**Mycolicibacterium smegmatis MSMEG_6137 Non-ribosomal peptide synthetase [A0R5C0]**

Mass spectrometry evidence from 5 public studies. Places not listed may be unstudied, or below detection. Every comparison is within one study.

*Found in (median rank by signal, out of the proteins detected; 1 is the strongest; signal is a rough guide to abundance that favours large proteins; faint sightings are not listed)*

• cultured cells	rank 1500 of 3600 (5 studies, 700 to 2000)

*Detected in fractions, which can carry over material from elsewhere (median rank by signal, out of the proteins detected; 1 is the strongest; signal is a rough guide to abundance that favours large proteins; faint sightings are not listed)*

• cultured cells, ribosomes	rank 370 of 3100 (1 study)

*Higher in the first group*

• heat shock 45 °C for 3 h vs 37 °C, wild type — Mycolicibacterium smegmatis MC2 155 cultures grown in 7H9 medium — 2.8× (n=3)